**TG O-16:0_16:0_22:6**

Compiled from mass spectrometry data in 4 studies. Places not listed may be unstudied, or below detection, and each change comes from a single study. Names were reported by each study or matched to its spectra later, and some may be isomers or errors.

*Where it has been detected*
HEK293 cells (Homo sapiens); 1 study
MIA PaCa-2 cells (Homo sapiens); 1 study
inguinal adipose tissue (Mus musculus); 1 study
perigonadal adipose tissue (Mus musculus); 1 study
bone marrow-derived macrophages (Mus musculus); 1 study

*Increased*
LPS plus IFNγ vs untreated — bone marrow-derived macrophages from mice — 2.4× (n=4)